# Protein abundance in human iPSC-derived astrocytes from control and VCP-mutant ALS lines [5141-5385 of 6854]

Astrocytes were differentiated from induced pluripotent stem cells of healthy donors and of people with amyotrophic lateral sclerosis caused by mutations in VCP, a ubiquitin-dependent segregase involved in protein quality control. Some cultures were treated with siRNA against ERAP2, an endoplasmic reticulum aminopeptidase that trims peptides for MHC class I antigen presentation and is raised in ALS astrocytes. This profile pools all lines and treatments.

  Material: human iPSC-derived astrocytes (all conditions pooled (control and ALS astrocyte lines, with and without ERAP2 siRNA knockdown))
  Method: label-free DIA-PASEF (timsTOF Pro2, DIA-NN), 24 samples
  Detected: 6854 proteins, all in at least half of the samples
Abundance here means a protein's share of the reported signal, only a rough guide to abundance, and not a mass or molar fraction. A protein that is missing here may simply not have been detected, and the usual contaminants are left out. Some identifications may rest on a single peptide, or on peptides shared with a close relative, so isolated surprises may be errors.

Splicing factor, suppressor of white-apricot homolog (SFSWAP): 22 ppm; RNA/RNP complex-1-interacting phosphatase (DUSP11): 22 ppm, found in 23 of 24; Thrombospondin-3 (THBS3): 22 ppm; Mitochondrial import inner membrane translocase subunit Tim17-B (TIMM17B): 22 ppm, found in 19 of 24; E3 ubiquitin-protein ligase RBX1 (RBX1): 22 ppm, found in 17 of 24; Protein phosphatase 1 regulatory subunit 14C (PPP1R14C): 22 ppm, found in 19 of 24; Telomere-associated protein RIF1 (RIF1): 22 ppm, found in 21 of 24; Protein C19orf12 (C19orf12): 22 ppm, found in 20 of 24; Upstream-binding protein 1 (UBP1): 22 ppm, found in 18 of 24; RanBP-type and C3HC4-type zinc finger-containing protein 1 (RBCK1): 22 ppm; F-box/WD repeat-containing protein 8 (FBXW8): 22 ppm, found in 18 of 24; RING finger and SPRY domain-containing protein 1 (RSPRY1): 22 ppm, found in 21 of 24; H(+)/Cl(-) exchange transporter 3 (CLCN3): 22 ppm; Proline-rich protein 36 (PRR36): 22 ppm, found in 22 of 24; 5'-nucleotidase domain-containing protein 3 (NT5DC3): 22 ppm, found in 18 of 24; Eukaryotic elongation factor 2 kinase (EEF2K): 22 ppm, found in 23 of 24; Mechanosensitive cation channel TMEM63B (TMEM63B): 22 ppm, found in 22 of 24; DENN domain-containing protein 5A (DENND5A): 22 ppm; Son of sevenless homolog 1 (SOS1): 22 ppm; Epsin-2 (EPN2): 22 ppm; NADP-dependent malic enzyme, mitochondrial (ME3): 22 ppm, found in 21 of 24; Ras association domain-containing protein 2 (RASSF2): 22 ppm, found in 23 of 24; Slit homolog 1 protein (SLIT1): 22 ppm, found in 17 of 24; SLC22A18: 22 ppm; Myb/SANT-like DNA-binding domain-containing protein 2 (MSANTD2): 22 ppm, found in 22 of 24; Methylmalonyl-CoA epimerase, mitochondrial (MCEE): 22 ppm; Small conductance calcium-activated potassium channel protein 3 (KCNN3): 22 ppm, found in 23 of 24; Tight junction-associated protein 1 (TJAP1): 22 ppm; Diphthine--ammonia ligase (DPH6): 22 ppm, found in 23 of 24; Ankyrin repeat domain-containing protein 50 (ANKRD50): 22 ppm.
General transcription and DNA repair factor IIH helicase subunit XPD (ERCC2): 22 ppm, found in 21 of 24; Pogo transposable element with KRAB domain (POGK): 22 ppm, found in 21 of 24; Protein HEG homolog 1 (HEG1): 22 ppm, found in 22 of 24; WD repeat-containing protein 75 (WDR75): 22 ppm; Exosome complex component CSL4 (EXOSC1): 22 ppm, found in 22 of 24; E3 ubiquitin-protein ligase UHRF1 (UHRF1): 22 ppm; Valine--tRNA ligase, mitochondrial (VARS2): 22 ppm, found in 19 of 24; Endoribonuclease LACTB2 (LACTB2): 22 ppm, found in 18 of 24; ATP synthase F(0) complex subunit k, mitochondrial (ATP5MK): 22 ppm, found in 21 of 24; Signal-induced proliferation-associated 1-like protein 2 (SIPA1L2): 22 ppm, found in 23 of 24; Sigma non-opioid intracellular receptor 1 (SIGMAR1): 22 ppm, found in 16 of 24; DNA-directed RNA polymerase III subunit RPC10 (POLR3K): 22 ppm, found in 23 of 24; Cysteine-rich secretory protein LCCL domain-containing 1 (CRISPLD1): 22 ppm, found in 20 of 24; Toll-like receptor 3 (TLR3): 22 ppm, found in 21 of 24; Endothelial protein C receptor (PROCR): 22 ppm, found in 23 of 24; Receptor-type tyrosine-protein phosphatase epsilon (PTPRE): 22 ppm, found in 18 of 24; Protein-glucosylgalactosylhydroxylysine glucosidase (PGGHG): 22 ppm, found in 21 of 24; MRG/MORF4L-binding protein (MRGBP): 22 ppm; Disco-interacting protein 2 homolog A (DIP2A): 22 ppm, found in 21 of 24; Cytoplasmic phosphatidylinositol transfer protein 1 (PITPNC1): 22 ppm, found in 21 of 24; TOR2A: 22 ppm; RNA polymerase-associated protein LEO1 (LEO1): 22 ppm; Uncharacterized protein C3orf38 (C3orf38): 22 ppm, found in 19 of 24; DNA ligase 4 (LIG4): 22 ppm, found in 20 of 24; DNA polymerase beta (POLB): 22 ppm; Sorting nexin-7 (SNX7): 22 ppm, found in 20 of 24; Tyrosine-protein phosphatase non-receptor type 2 (PTPN2): 22 ppm, found in 21 of 24; Microtubule-associated protein tau (MAPT): 22 ppm, found in 23 of 24; V-type proton ATPase subunit B, kidney isoform (ATP6V1B1): 22 ppm, found in 20 of 24; Latent-transforming growth factor beta-binding protein 1 (LTBP1): 22 ppm, found in 20 of 24.
[Pyruvate dehydrogenase (acetyl-transferring)] kinase isozyme 1, mitochondrial (PDK1): 22 ppm, found in 17 of 24; Replication factor C subunit 1 (RFC1): 22 ppm; mRNA export factor GLE1 (GLE1): 22 ppm, found in 22 of 24; E1A-binding protein p400 (EP400): 22 ppm; Short-chain specific acyl-CoA dehydrogenase, mitochondrial (ACADS): 22 ppm, found in 18 of 24; PR domain zinc finger protein 8 (PRDM8): 22 ppm, found in 22 of 24; CD81 antigen (CD81): 22 ppm, found in 20 of 24; RWD domain-containing protein 1 (RWDD1): 22 ppm; Tetratricopeptide repeat protein 17 (TTC17): 22 ppm, found in 22 of 24; Sphingosine kinase 2 (SPHK2): 22 ppm; Protein kinase C delta type (PRKCD): 22 ppm, found in 16 of 24; Proprotein convertase subtilisin/kexin type 5 (PCSK5): 22 ppm, found in 23 of 24; 18S rRNA aminocarboxypropyltransferase (TSR3): 22 ppm, found in 12 of 24; Mitochondrial import inner membrane translocase subunit Tim10 (TIMM10): 22 ppm, found in 20 of 24; FYVE, RhoGEF and PH domain-containing protein 3 (FGD3): 22 ppm, found in 22 of 24; ADP-ribosylation factor-like protein 2-binding protein (ARL2BP): 22 ppm; Growth factor receptor-bound protein 10 (GRB10): 22 ppm, found in 22 of 24; Regulator of microtubule dynamics protein 2 (RMDN2): 22 ppm, found in 19 of 24; N-alpha-acetyltransferase 38, NatC auxiliary subunit (NAA38): 22 ppm, found in 23 of 24; Diacylglycerol lipase-beta (DAGLB): 22 ppm, found in 23 of 24; Protein archease (ZBTB8OS): 21 ppm, found in 17 of 24; Pantothenate kinase 2, mitochondrial (PANK2): 21 ppm, found in 22 of 24; Cohesin subunit SA-1 (STAG1): 21 ppm, found in 22 of 24; Exostosin-like 2 (EXTL2): 21 ppm, found in 19 of 24; Tyrosine-protein kinase Fer (FER): 21 ppm, found in 22 of 24; Signal peptidase complex catalytic subunit SEC11C (SEC11C): 21 ppm, found in 23 of 24; Neuronal PAS domain-containing protein 3 (NPAS3): 21 ppm, found in 21 of 24; Transcription factor Jun (JUN): 21 ppm, found in 23 of 24; CCR4-NOT transcription complex subunit 11 (CNOT11): 21 ppm, found in 23 of 24; ETS domain-containing transcription factor ERF (ERF): 21 ppm, found in 23 of 24.
GTPase Era, mitochondrial (ERAL1): 21 ppm, found in 23 of 24; BTB/POZ domain-containing protein KCTD15 (KCTD15): 21 ppm; Calsyntenin-1 (CLSTN1): 21 ppm, found in 23 of 24; mRNA decay activator protein ZFP36L2 (ZFP36L2): 21 ppm; Ephrin type-A receptor 3 (EPHA3): 21 ppm, found in 22 of 24; Ribonuclease P protein subunit p30 (RPP30): 21 ppm, found in 19 of 24; Ras GTPase-activating protein 4 (RASA4): 21 ppm, found in 22 of 24; E3 ubiquitin-protein ligase SMURF1 (SMURF1): 21 ppm, found in 18 of 24; Kelch domain-containing protein 4 (KLHDC4): 21 ppm; Calcineurin subunit B type 1 (PPP3R1): 21 ppm, found in 23 of 24; Arf-GAP with coiled-coil, ANK repeat and PH domain-containing protein 2 (ACAP2): 21 ppm, found in 21 of 24; Coiled-coil domain-containing protein 127 (CCDC127): 21 ppm, found in 23 of 24; Aldehyde oxidase (AOX1): 21 ppm, found in 17 of 24; Malonate--CoA ligase ACSF3, mitochondrial (ACSF3): 21 ppm, found in 21 of 24; Phosphatidylinositol-3,5-bisphosphate 3-phosphatase MTMR3 (MTMR3): 21 ppm; tRNA (adenine(58)-N(1))-methyltransferase non-catalytic subunit TRM6 (TRMT6): 21 ppm, found in 17 of 24; Maleylacetoacetate isomerase (GSTZ1): 21 ppm, found in 22 of 24; HAUS augmin-like complex subunit 5 (HAUS5): 21 ppm, found in 23 of 24; Protein FAM8A1 (FAM8A1): 21 ppm; Polypeptide N-acetylgalactosaminyltransferase 16 (GALNT16): 21 ppm, found in 21 of 24; Inositol 1,4,5-trisphosphate-gated calcium channel ITPR3 (ITPR3): 21 ppm, found in 19 of 24; E3 ubiquitin-protein ligase HACE1 (HACE1): 21 ppm, found in 21 of 24; Glycosyltransferase 8 domain-containing protein 1 (GLT8D1): 21 ppm; Ribosomal oxygenase 1 (RIOX1): 21 ppm, found in 23 of 24; Target of rapamycin complex subunit LST8 (MLST8): 21 ppm, found in 21 of 24; Immunoglobulin superfamily member 8 (IGSF8): 21 ppm, found in 21 of 24; Chitinase-3-like protein 1 (CHI3L1): 21 ppm, found in 14 of 24; tRNA-dihydrouridine(47) synthase [NAD(P)(+)]-like (DUS3L): 21 ppm, found in 23 of 24; E3 ubiquitin-protein ligase synoviolin (SYVN1): 21 ppm; Vacuolar fusion protein MON1 homolog B (MON1B): 21 ppm, found in 19 of 24.
Serine/threonine-protein phosphatase 2A 65 kDa regulatory subunit A beta isoform (PPP2R1B): 21 ppm; Phosphatidylinositol 3,4,5-trisphosphate 3-phosphatase and dual-specificity protein phosphatase PTEN (PTEN): 21 ppm, found in 22 of 24; 2-methoxy-6-polyprenyl-1,4-benzoquinol methylase, mitochondrial (COQ5): 21 ppm, found in 19 of 24; Voltage-dependent calcium channel beta subunit-associated regulatory protein (CBARP): 21 ppm, found in 23 of 24; Glypican-2 (GPC2): 21 ppm, found in 18 of 24; Migration and invasion enhancer 1 (MIEN1): 21 ppm, found in 16 of 24; Chromodomain-helicase-DNA-binding protein 2 (CHD2): 21 ppm, found in 22 of 24; Transcription factor RFX4 (RFX4): 21 ppm, found in 17 of 24; Guanine nucleotide-binding protein G(z) subunit alpha (GNAZ): 21 ppm, found in 20 of 24; Receptor-type tyrosine-protein phosphatase gamma (PTPRG): 21 ppm, found in 20 of 24; Caspase recruitment domain-containing protein 19 (CARD19): 21 ppm, found in 21 of 24; Cadherin-6 (CDH6): 21 ppm; Large ribosomal subunit protein bL35m (MRPL35): 21 ppm, found in 23 of 24; Kazrin (KAZN): 21 ppm, found in 17 of 24; Nucleolar protein 11 (NOL11): 21 ppm, found in 23 of 24; KN motif and ankyrin repeat domain-containing protein 4 (KANK4): 21 ppm, found in 21 of 24; Ubiquinol-cytochrome c reductase complex assembly factor 1 (UQCC1): 21 ppm, found in 19 of 24; Phosphatidylinositol-3,5-bisphosphate 3-phosphatase MTMR14 (MTMR14): 21 ppm, found in 19 of 24; Mothers against decapentaplegic homolog 1 (SMAD1): 21 ppm, found in 23 of 24; Mitochondrial transcription rescue factor 1 (MTRES1): 21 ppm, found in 18 of 24; Integrator complex subunit 5 (INTS5): 21 ppm, found in 23 of 24; Transmembrane protein 104 (TMEM104): 21 ppm, found in 16 of 24; Transmembrane protein 87A (TMEM87A): 21 ppm, found in 23 of 24; DNA polymerase epsilon subunit 3 (POLE3): 21 ppm, found in 22 of 24; PHD and RING finger domain-containing protein 1 (PHRF1): 21 ppm; Gasdermin-D (GSDMD): 21 ppm, found in 17 of 24; Intraflagellar transport protein 172 homolog (IFT172): 21 ppm, found in 21 of 24; Copine-8 (CPNE8): 21 ppm, found in 22 of 24; Dolichol-phosphate mannosyltransferase subunit 3 (DPM3): 21 ppm, found in 18 of 24; PHD finger protein 14 (PHF14): 21 ppm, found in 22 of 24.
TBC1 domain family member 22A (TBC1D22A): 21 ppm, found in 21 of 24; Tudor domain-containing protein 7 (TDRD7): 21 ppm, found in 21 of 24; TTC30A: 21 ppm; Leucine-rich repeat-containing protein 15 (LRRC15): 21 ppm, found in 15 of 24; CCR4-NOT transcription complex subunit 7 (CNOT7): 21 ppm, found in 16 of 24; Ras-related C3 botulinum toxin substrate 2 (RAC2): 21 ppm, found in 16 of 24; Deoxyguanosine kinase, mitochondrial (DGUOK): 21 ppm, found in 20 of 24; Caspase-1 (CASP1): 21 ppm, found in 19 of 24; Vesicle-trafficking protein SEC22a (SEC22A): 21 ppm, found in 17 of 24; Mitogen-activated protein kinase kinase kinase kinase 5 (MAP4K5): 21 ppm; Midasin (MDN1): 21 ppm, found in 21 of 24; NF-kappa-B inhibitor-interacting Ras-like protein 1 (NKIRAS1): 21 ppm, found in 20 of 24; DNA-binding protein inhibitor ID-1 (ID1): 21 ppm, found in 20 of 24; Tissue-type plasminogen activator (PLAT): 21 ppm, found in 19 of 24; BPI fold-containing family A member 3 (BPIFA3): 21 ppm; TLE family member 5 (TLE5): 21 ppm, found in 23 of 24; Serine/threonine-protein kinase D2 (PRKD2): 21 ppm, found in 22 of 24; Ribonuclease P protein subunit p29 (POP4): 21 ppm; Putative peptidyl-tRNA hydrolase PTRHD1 (PTRHD1): 21 ppm, found in 23 of 24; Dual specificity mitogen-activated protein kinase kinase 3 (MAP2K3): 21 ppm, found in 23 of 24; cAMP-regulated phosphoprotein 19 (ARPP19): 21 ppm, found in 23 of 24; Protein O-linked-mannose beta-1,2-N-acetylglucosaminyltransferase 1 (POMGNT1): 21 ppm, found in 21 of 24; BRCA1-associated protein (BRAP): 20 ppm, found in 17 of 24; Mitochondrial import inner membrane translocase subunit Tim29 (TIMM29): 20 ppm; Coiled-coil domain-containing protein 90B, mitochondrial (CCDC90B): 20 ppm, found in 23 of 24; Protein Njmu-R1 (C17orf75): 20 ppm, found in 16 of 24; Protein TANC2 (TANC2): 20 ppm; Serine/threonine-protein kinase Nek6 (NEK6): 20 ppm, found in 21 of 24; Proline/serine-rich coiled-coil protein 1 (PSRC1): 20 ppm, found in 22 of 24; GTP cyclohydrolase 1 feedback regulatory protein (GCHFR): 20 ppm.
Calmegin (CLGN): 20 ppm, found in 23 of 24; Ribosomal RNA-processing protein 8 (RRP8): 20 ppm; Ubiquitin carboxyl-terminal hydrolase 9Y (USP9Y): 20 ppm, found in 21 of 24; Cdc42 effector protein 3 (CDC42EP3): 20 ppm; Death domain-associated protein 6 (DAXX): 20 ppm; Mortality factor 4-like protein 1 (MORF4L1): 20 ppm; WD repeat-containing protein 41 (WDR41): 20 ppm, found in 17 of 24; Glucosaminyl-phosphatidylinositol-acyltransferase PIGW (PIGW): 20 ppm, found in 12 of 24; Major centromere autoantigen B (CENPB): 20 ppm, found in 20 of 24; Protein NDRG4 (NDRG4): 20 ppm, found in 21 of 24; F-box/LRR-repeat protein 8 (FBXL8): 20 ppm; MAD2L1-binding protein (MAD2L1BP): 20 ppm, found in 22 of 24; Chromobox protein homolog 8 (CBX8): 20 ppm, found in 20 of 24; Histone deacetylase 3 (HDAC3): 20 ppm, found in 21 of 24; Serine incorporator 1 (SERINC1): 20 ppm, found in 19 of 24; Cytochrome b-c1 complex subunit 10 (UQCR11): 20 ppm, found in 18 of 24; Beta-1,4-galactosyltransferase 5 (B4GALT5): 20 ppm; Uracil-DNA glycosylase (UNG): 20 ppm, found in 22 of 24; Programmed cell death protein 2 (PDCD2): 20 ppm; 2-(3-amino-3-carboxypropyl)histidine synthase subunit 1 (DPH1): 20 ppm, found in 23 of 24; Proline-rich protein 14 (PRR14): 20 ppm; TNF receptor-associated factor 2 (TRAF2): 20 ppm, found in 20 of 24; 3'-5' exoribonuclease HELZ2 (HELZ2): 20 ppm, found in 22 of 24; Protein phosphatase inhibitor 2 (PPP1R2): 20 ppm, found in 23 of 24; SAGA-associated factor 29 (SGF29): 20 ppm; Guanylate-binding protein 3 (GBP3): 20 ppm, found in 15 of 24; Sulfite oxidase, mitochondrial (SUOX): 20 ppm, found in 23 of 24; Methylsterol monooxygenase 1 (MSMO1): 20 ppm, found in 20 of 24; Prolyl 3-hydroxylase OGFOD1 (OGFOD1): 20 ppm, found in 21 of 24; Tyrosine-protein phosphatase non-receptor type 13 (PTPN13): 20 ppm, found in 23 of 24.
Forkhead box protein O1 (FOXO1): 20 ppm, found in 23 of 24; Serine palmitoyltransferase 2 (SPTLC2): 20 ppm, found in 22 of 24; Exosome complex component RRP42 (EXOSC7): 20 ppm, found in 19 of 24; C19orf54: 20 ppm; Vang-like protein 1 (VANGL1): 20 ppm, found in 18 of 24; Transcription factor JunD (JUND): 20 ppm; Induced myeloid leukemia cell differentiation protein Mcl-1 (MCL1): 20 ppm; Ectoderm-neural cortex protein 1 (ENC1): 20 ppm, found in 20 of 24; F-BAR and double SH3 domains protein 1 (FCHSD1): 20 ppm, found in 22 of 24; Mitogen-activated protein kinase kinase kinase 20 (MAP3K20): 20 ppm, found in 16 of 24; Protein phosphatase 1 regulatory subunit 14B (PPP1R14B): 20 ppm, found in 23 of 24; Zinc finger protein 618 (ZNF618): 20 ppm, found in 17 of 24; DNA topoisomerase 3-alpha (TOP3A): 20 ppm, found in 16 of 24; Integrator complex subunit 14 (INTS14): 20 ppm; Semaphorin-4B (SEMA4B): 20 ppm, found in 21 of 24; Actin remodeling regulator NHS (NHS): 20 ppm; Protein CREG1 (CREG1): 20 ppm; Beta-adrenergic receptor kinase 1 (GRK2): 20 ppm; Gem-associated protein 8 (GEMIN8): 20 ppm; Sorting nexin-21 (SNX21): 20 ppm, found in 22 of 24; E3 ubiquitin-protein ligase TRIM65 (TRIM65): 20 ppm; Zinc finger and BTB domain-containing protein 20 (ZBTB20): 20 ppm, found in 18 of 24; Nuclear valosin-containing protein-like (NVL): 20 ppm, found in 21 of 24; Inositol 1,4,5-trisphosphate receptor-interacting protein (ITPRIP): 20 ppm, found in 21 of 24; Guanine nucleotide-binding protein-like 3-like protein (GNL3L): 20 ppm, found in 20 of 24; RCC1 and BTB domain-containing protein 2 (RCBTB2): 20 ppm, found in 18 of 24; Leydig cell tumor 10 kDa protein homolog (C19orf53): 20 ppm, found in 21 of 24; Myotubularin-related protein 10 (MTMR10): 20 ppm, found in 20 of 24; A-kinase anchor protein 8 (AKAP8): 20 ppm; Growth arrest-specific protein 6 (GAS6): 20 ppm, found in 19 of 24.
Mitogen-activated protein kinase 11 (MAPK11): 20 ppm; Uridine-cytidine kinase 1 (UCK1): 20 ppm, found in 16 of 24; Metalloproteinase inhibitor 3 (TIMP3): 20 ppm, found in 15 of 24; UPF0235 protein C15orf40 (C15orf40): 20 ppm, found in 23 of 24; Syntaxin-6 (STX6): 20 ppm, found in 21 of 24.